## Caenorhabditis elegans Suppressor of ACY-4 sterility (sacy-1)

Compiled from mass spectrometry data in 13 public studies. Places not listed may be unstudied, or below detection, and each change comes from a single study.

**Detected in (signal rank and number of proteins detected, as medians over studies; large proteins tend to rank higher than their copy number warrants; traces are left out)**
• gonad — #880 of 2500 (1 study)
• young adult — #2100 of 5200 (2 studies, 1500 to 2800)
• whole body — #2300 of 4900 (2 studies, 2000 to 2600)
• whole animal — #2400 of 5000 (3 studies, 2200 to 2900)
• whole organism — #2600 of 4500 (3 studies, 2400 to 3200)

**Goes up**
• day 6 vs day 0, wild type, in insoluble protein aggregates from Caenorhabditis elegans: 2.6x (n=3)
• 200 µg/mL silica nanoparticles vs water mock control, in whole 4-day-old adult Caenorhabditis elegans EG1285 unc-47p::GFP GABAergic reporter worms: 1.9x (n=6)

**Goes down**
• daf-2(e1370) vs wild type, both at day 15 of adulthood, in whole adult C. elegans worms: 1.8x (n=4)